## Ribonucleoside-diphosphate reductase large subunit (RRM1) in Homo sapiens [P23921] (entries 1 to 256 of 1024)

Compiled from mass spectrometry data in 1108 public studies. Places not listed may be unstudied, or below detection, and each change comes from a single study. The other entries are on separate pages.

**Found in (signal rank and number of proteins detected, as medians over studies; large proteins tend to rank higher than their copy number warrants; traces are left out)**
  WaGa cells (Homo sapiens with Merkel cell polyomavirus)  #140 of 4200 (1 study)
  cultured breast cell line  #210 of 6900 (1 study)
  osteosarcoma cells  #210 of 7100 (1 study)
  mammary xenograft tumor (Homo sapiens with Mus musculus)  #240 of 8100 (1 study)
  NALM-6 cells  #250 of 8100 (1 study)
  HEK293A cells  #190 of 4400 (1 study)
  1BR3-hTERT cells  #260 of 7400 (1 study)
  cervical squamous cell carcinoma cells  #260 of 6300 (1 study)
  A549-hACE2 cells (Homo sapiens with Severe acute respiratory syndrome coronavirus 2)  #270 of 6700 (1 study)
  LM2 cells  #290 of 7400 (1 study)
  iPSC-derived neuronal cells  #300 of 7600 (1 study)
  A549-hACE2 cells  #290 of 6700 (1 study)
  HaCaT cells (Homo sapiens with Human alphaherpesvirus 1)  #270 of 5800 (1 study)
  SNU-C5 cells (Homo sapiens with Escherichia coli)  #340 of 9100 (1 study)
  LM3 cells  #260 of 5300 (1 study)
  BLM cells  #330 of 7700 (1 study)
  SCaBER cells  #280 of 5400 (1 study)
  293T cells (Homo sapiens with Severe acute respiratory syndrome coronavirus 2)  #330 of 7600 (1 study)
  GP2d cells  #310 of 6200 (1 study)
  SNU-C5 cells  #350 of 8000 (1 study)
  Panc 10.05 cells  #290 of 5500 (1 study)
  MOLT-4 cells  #300 of 5600 (2 studies, 270 to 320)
  GSC456 glioblastoma stem cells  #340 of 7000 (1 study)
  SNU-423 cells  #340 of 6600 (1 study)
  QBI-293 cells  #350 of 7000 (1 study)
  OCI-Ly1 cells  #370 of 7900 (1 study)
  Ewing sarcoma xenograft tumors (Homo sapiens with Mus musculus)  #320 of 5600 (1 study)
  renal proximal tubular epithelial cells (Homo sapiens with BK polyomavirus)  #370 of 7500 (1 study)
  Hep3B2.1-7 cells  #360 of 6600 (1 study)
  MDA-MB-231-LM2 cells  #340 of 5600 (1 study)
  PeTa cells  #270 of 3700 (1 study)
  SK-MEL-147 cells  #400 of 8000 (1 study)
  embryoid bodies  #390 of 7200 (1 study)
  cancer cell lines  #390 of 6900 (2 studies, 360 to 420)
  stem cell-derived cerebral organoids  #360 of 5600 (1 study)
  A549 cells (Homo sapiens with Simian adenovirus Y25 with Severe acute respiratory syndrome coronavirus 2)  #390 of 6400 (1 study)
  lymphoblastoid cells  #300 of 3600 (2 studies, 240 to 370)
  urothelial cells (Homo sapiens with BK polyomavirus)  #440 of 7500 (1 study)
  renal proximal tubular epithelial cells  #440 of 7500 (1 study)
  giant cell tumor of bone cells  #430 of 7000 (1 study)
  bladder cancer cell lines  #360 of 4900 (1 study)
  urothelial cells  #470 of 7500 (1 study)
  CCRF-CEM cells  #330 of 3600 (1 study)
  iPSC-derived neural cells  #500 of 8300 (1 study)
  KBM-7 cells  #480 of 7500 (1 study)
  RERF-LC-KJ cells  #320 of 3300 (1 study)
  T2 cells  #380 of 4700 (1 study)
  UM-UC-3 cells  #360 of 4100 (2 studies, 280 to 440)
  LS180 cells  #580 of 11000 (1 study)
  lymphoma cell lines  #540 of 9100 (1 study)
  hTERT RPE-1 cells  #480 of 7100 (3 studies, 470 to 840)
  Patu-T cells  #300 of 2800 (1 study)
  ovarian clear cell carcinoma cells  #450 of 6100 (1 study)
  neural progenitor cells  #450 of 5700 (5 studies, 430 to 930)
  C-28/I2 cells  #370 of 3800 (1 study)
  OECM-1 cells  #480 of 6700 (1 study)
  MKL-1 cells (Homo sapiens with Merkel cell polyomavirus)  #380 of 3900 (1 study)
  A673 cells  #470 of 5900 (2 studies)
  COR-L24 cells  #580 of 8500 (1 study)
  Ewing sarcoma cells  #540 of 7300 (1 study)
  143B cells  #430 of 4500 (1 study)
  HL-60 cells  #440 of 4600 (6 studies, 260 to 860)
  T-REx-293 cells  #550 of 7100 (2 studies, 450 to 650)
  1321N1 cells  #680 of 11000 (1 study)
  Merkel cell carcinoma xenograft tumor (Homo sapiens with Mus musculus)  #680 of 11000 (1 study)
  iPSC-derived podocytes  #390 of 3400 (1 study)
  WPMY-1 cells  #370 of 3100 (1 study)
  Mast97 cells  #630 of 8700 (1 study)
  A549 cells (Homo sapiens with Human adenovirus C serotype 5)  #510 of 5600 (1 study)
  HAP1 cells  #570 of 7000 (12 studies, middle half 340 to 780)
  A549 cells (Homo sapiens with Influenza B virus)  #500 of 5300 (1 study)
  neural stem cells  #640 of 8400 (2 studies, 370 to 900)
  CHLA-266 cells  #370 of 2700 (1 study)
  LS1034 cells  #630 of 7900 (1 study)
  P12-ICHIKAWA cells  #410 of 3300 (1 study)
  SaOS-2 cells  #530 of 5400 (2 studies, 280 to 780)
  HPNE cells  #510 of 4900 (1 study)
  brain organoids (Homo sapiens with Oropouche virus)  #530 of 5200 (1 study)
  RD cells (Homo sapiens with Enterovirus A71)  #380 of 2600 (1 study)
  LUHMES cells  #520 of 4700 (2 studies, 510 to 520)
  iPSC-derived astrocytes (Homo sapiens with JC polyomavirus)  #650 of 7600 (1 study)
  OV81.2 cells  #640 of 7200 (1 study)
  SUM159PT cells  #570 of 5600 (5 studies, 510 to 970)
  PEER cells  #440 of 3400 (1 study)
  Flp-In 293 cells  #670 of 7700 (1 study)
  RKO cells  #560 of 5200 (9 studies, middle half 390 to 620)
  MAST109 cells  #730 of 8700 (1 study)
  SW1990 cells  #650 of 7000 (1 study)
  Kasumi-1 cells  #520 of 4500 (3 studies, 470 to 860)
  MCF7 and T47D cells  #670 of 7400 (1 study)
  NB1 cells  #710 of 8300 (2 studies, 380 to 1000)
  iPS cells  #450 of 3400 (5 studies, 410 to 790)
  HFFF-TERT fibroblasts (Homo sapiens with Vaccinia virus)  #660 of 6900 (2 studies, 510 to 810)
  KARPAS-45 cells  #460 of 3400 (1 study)
  THP-1 cells (Homo sapiens with Semliki Forest virus)  #560 of 4900 (1 study)
  mammary epithelial and breast cancer cell lines  #530 of 4300 (1 study)
  TEX cells  #670 of 6800 (1 study)
  DLD-1 cells  #530 of 4200 (8 studies, middle half 440 to 830)
  SW620 cells  #580 of 5000 (6 studies, 380 to 900)
  LNCaP AI cells  #670 of 6700 (1 study)
  pancreatic stellate cells  #540 of 4200 (1 study)
  fibroblasts (Homo sapiens with Murine respirovirus)  #710 of 7300 (1 study)
  HCT116 cells  #590 of 5100 (34 studies, middle half 490 to 830)
  LOUCY cells  #500 of 3600 (1 study)
  EA.hy926 cells  #740 of 7900 (2 studies, 540 to 940)
  MDA-MB-468 cells  #630 of 5600 (5 studies, 390 to 1100)
  U1 cells (Homo sapiens with Human immunodeficiency virus 1)  #680 of 6400 (1 study)
  HFE cells  #350 of 1700 (1 study)
  AsPC-1 cells  #620 of 5300 (2 studies)
  WM239A cells  #720 of 7200 (1 study)
  OKF6/TERT1 cells  #550 of 4100 (1 study)
  tumor pericytes  #640 of 5600 (1 study)
  A549-ACE2 cells  #650 of 5700 (3 studies, 390 to 960)
  293T cells  #630 of 5400 (2 studies, 340 to 920)
  Caco-2 cells  #650 of 5700 (4 studies, 120 to 1200)
  U2OS cells  #620 of 5200 (18 studies, middle half 360 to 1100)
  SK-BR-3 cells  #640 of 5600 (3 studies, 360 to 2400)
  HEK293 Flp-In cells  #800 of 8400 (1 study)
  bone marrow mesenchymal stem cells  #650 of 5500 (2 studies, 340 to 960)
  osteoblasts  #740 of 7100 (1 study)
  Caco-2 cells (Homo sapiens with Severe acute respiratory syndrome coronavirus 2)  #630 of 5100 (4 studies, 380 to 2100)
  NCI-H1568 cells  #750 of 7200 (1 study)
  A549 cells  #710 of 6200 (31 studies, middle half 580 to 960)
  SEM cells  #820 of 8100 (1 study)
  low-grade serous ovarian cancer cells  #530 of 3400 (1 study)
  brain microvascular endothelial cells  #640 of 4900 (5 studies, 550 to 1100)
  prostate tumor orthograft (Homo sapiens with Mus musculus)  #500 of 3000 (1 study)
  induced pluripotent stem cells  #770 of 7000 (20 studies, middle half 610 to 1200)
  HEK293 cells  #680 of 5400 (53 studies, middle half 420 to 940)
  A431/CCKBR cells  #550 of 3500 (1 study)
  KG-1 cells  #730 of 6000 (1 study)
  T-ALL cells  #810 of 7500 (1 study)
  HT-29 cells  #800 of 7100 (6 studies, 470 to 1700)
  K562 cells  #730 of 5900 (23 studies, middle half 520 to 1200)
  hCMEC/D3 cells  #700 of 5500 (2 studies, 410 to 990)
  SKM-1 cells  #740 of 6000 (1 study)
  EOL-1 cells  #730 of 5900 (1 study)
  OCI-AML2 cells  #690 of 5200 (2 studies, 500 to 890)
  LNCaP cells  #680 of 5000 (8 studies, middle half 480 to 1100)
  IMR-90 cells  #830 of 7500 (1 study)
  22Rv1 cells  #690 of 5100 (8 studies, middle half 440 to 1100)
  A549-ACE2 cells (Homo sapiens with Severe acute respiratory syndrome coronavirus 2)  #730 of 5700 (3 studies, 420 to 1000)
  HFFF-TERT fibroblasts  #800 of 6900 (2 studies, 550 to 1100)
  CHME3 cells  #600 of 3800 (1 study)
  OCI-AML5 cells  #750 of 5900 (1 study)
  telencephalic organoids  #750 of 5900 (1 study)
  BT-549 cells  #750 of 5900 (4 studies, 480 to 1300)
  H292 cells  #400 of 1700 (1 study)
  glioblastoma stem cells  #570 of 3400 (1 study)
  SCC13 cells  #650 of 4400 (1 study)
  neuroblastoma cells  #610 of 3800 (1 study)
  MEL202 R625G-DEG cells  #880 of 7900 (1 study)
  PLB-985 cells  #760 of 5900 (1 study)
  Ramos cells  #660 of 4500 (5 studies, 410 to 1300)
  H9 embryonic stem cells  #670 of 4600 (1 study)
  MOLT-16 cells  #580 of 3400 (1 study)
  MFM223 and MDA-MB-231 cells  #830 of 6900 (1 study)
  ALL-SIL cells  #580 of 3300 (1 study)
  Mono-Mac-6 cells  #780 of 6000 (1 study)
  BEAS-2B cells  #720 of 5100 (2 studies, 650 to 800)
  H226 cells  #570 of 3100 (1 study)
  SW480 cells  #820 of 6500 (9 studies, middle half 470 to 940)
  A549 cells (Homo sapiens with Influenza A virus)  #860 of 7100 (4 studies, 660 to 2000)
  bone marrow stromal stem cells  #620 of 3700 (1 study)
  ML-2 cells  #790 of 5800 (1 study)
  ES-2 cells  #720 of 4800 (1 study)
  SD-1 cells  #790 of 5700 (1 study)
  Huh7 cells (Homo sapiens with SARS coronavirus)  #840 of 6500 (1 study)
  JeKo-1 cells  #780 of 5500 (1 study)
  A2780 cells  #820 of 6100 (4 studies, 550 to 960)
  bone marrow reticulocytes  #440 of 1700 (1 study)
  HBEC3-KT cells  #720 of 4600 (1 study)
  H460 cells  #860 of 6500 (1 study)
  differentiated neural progenitor cells  #820 of 5900 (1 study)
  HEK293T cells  #760 of 5100 (48 studies, middle half 490 to 970)
  A549 cells (Homo sapiens with Severe acute respiratory syndrome coronavirus 2)  #680 of 4100 (4 studies, 400 to 1100)
  neuroepithelial stem cells  #610 of 3200 (1 study)
  hESC-derived organoids  #910 of 7200 (1 study)
  MUTZ-3 cells  #700 of 4200 (1 study)
  HSB-2 cells  #630 of 3300 (1 study)
  LN-229 cells  #580 of 2900 (1 study)
  SKOV3-IP1 cells  #870 of 6300 (1 study)
  BJ-5ta cells  #890 of 6400 (1 study)
  Jurkat cells  #850 of 5900 (18 studies, middle half 580 to 1200)
  EGI-1 cells  #850 of 5800 (1 study)
  MM6 cells  #860 of 5900 (1 study)
  neural stem cell spheroids  #580 of 2600 (1 study)
  iPSC-derived midbrain progenitor cells  #910 of 6700 (1 study)
  iPSC-derived cardiac cells  #930 of 6800 (1 study)
  embryonic stem cells  #950 of 7100 (6 studies, 380 to 1500)
  K029A cells  #920 of 6600 (1 study)
  RC-K8 cells  #1000 of 7800 (1 study)
  HLE-B3 cells  #770 of 4600 (1 study)
  SW48 cells  #670 of 3400 (1 study)
  SIG-M5 cells  #880 of 5800 (1 study)
  MRC-5 cells  #790 of 4700 (2 studies, 510 to 1100)
  Huh-7 Lunet cells  #600 of 2700 (1 study)
  MV4-11 cells  #920 of 6300 (6 studies, 420 to 1200)
  T47D cells  #760 of 4300 (8 studies, middle half 290 to 1200)
  NT2-D1 cells  #810 of 4800 (1 study)
  Ishikawa cells  #850 of 5400 (2 studies, 320 to 1400)
  BT-474 cells  #900 of 5800 (4 studies, 290 to 1100)
  MO3.13 cells  #510 of 1800 (4 studies, 30 to 1000)
  mesangial cells  #980 of 6800 (1 study)
  glioma stem cells  #1000 of 7000 (3 studies, 610 to 1100)
  SK-OV-3 cells  #830 of 4800 (3 studies, 800 to 2000)
  MCF7-TR cells  #430 of 1300 (1 study)
  HPAC cells  #940 of 6100 (1 study)
  reticulocytes  #410 of 1200 (1 study)
  SK-N-BE(2) cells  #970 of 6600 (2 studies, 920 to 1000)
  BT12 cells  #580 of 2400 (1 study)
  ERα-CALUX cells  #830 of 4700 (1 study)
  AC16 cells (Homo sapiens with Severe acute respiratory syndrome coronavirus 2)  #800 of 4400 (1 study)
  SH-SY5Y cells  #1000 of 7100 (15 studies, middle half 870 to 1500)
  RPE1 cells  #670 of 3000 (5 studies, 480 to 970)
  prostate tumor xenograft  #480 of 1500 (1 study)
  pancreatic cancer cells  #1000 of 7000 (2 studies, 780 to 1300)
  HaCaT cells  #860 of 4900 (6 studies, 230 to 2700)
  MOLM-13 cells  #860 of 4800 (4 studies, 750 to 960)
  HCCLM3 cells  #950 of 5800 (1 study)
  RS4;11 cells  #950 of 5800 (1 study)
  U937 cells  #920 of 5400 (6 studies, 340 to 1300)
  THP-1 cells  #870 of 4800 (16 studies, middle half 620 to 1100)
  Huh7 cells (Homo sapiens with MERS coronavirus)  #1000 of 6900 (1 study)
  HFFF2 cells (Homo sapiens with Human betaherpesvirus 5)  #1000 of 6800 (1 study)
  frontal lobe  #690 of 3000 (1 study)
  IGROV1 cells  #920 of 5200 (1 study)
  LS174T cells  #880 of 4700 (2 studies, 650 to 1100)
  BPH1 cells  #510 of 1600 (1 study)
  A549-ACE2 cells (Homo sapiens with Severe acute respiratory syndrome-related coronavirus)  #960 of 5700 (1 study)
  CD4+ T cells  #1100 of 7700 (3 studies, 820 to 2400)
  endothelial cells  #850 of 4300 (1 study)
  prostate cancer cells  #1100 of 7100 (3 studies, 890 to 1400)
  A1847 cells  #850 of 4400 (1 study)
  UT-7 cells  #990 of 5900 (1 study)
  dental pulp stem cells  #850 of 4400 (1 study)
  SK-N-BE(2) cells (Homo sapiens with Human alphaherpesvirus 3)  #980 of 5600 (1 study)
  ChiPS4 cells  #820 of 3900 (1 study)
  colon cancer cells  #1000 of 6100 (1 study)
  HMEC-1 cells  #760 of 3300 (1 study)
  KG-1a cells  #1000 of 6000 (1 study)
  PL-21 cells  #1000 of 5700 (1 study)
  MRC-5 cells (Homo sapiens with Simian adenovirus Y25 with Severe acute respiratory syndrome coronavirus 2)  #1000 of 5900 (1 study)
  U-87 MG cells  #1100 of 7400 (3 studies, 740 to 1800)
  BE(2)-C cells  #980 of 5400 (2 studies, 650 to 1300)
  Huh1 cells  #1000 of 5900 (2 studies, 460 to 1600)
  N/TERT keratinocytes  #920 of 4700 (1 study)
  D283 Med cells  #1300 of 9600 (1 study)
  NIH:OVCAR-3 cells  #940 of 4900 (1 study)
  Flp-In T-REx 293 cells  #1200 of 8300 (1 study)
  brain endothelial cells  #1200 of 8500 (1 study)
  JJN-3 cells  #1200 of 8400 (1 study)
  SUP-T1 cells  #700 of 2700 (2 studies, 520 to 880)
  activated CD4+ T cells  #790 of 3400 (1 study)
  MDA-MB-415 cells  #870 of 4000 (1 study)
  ventricular zone  #690 of 2600 (1 study)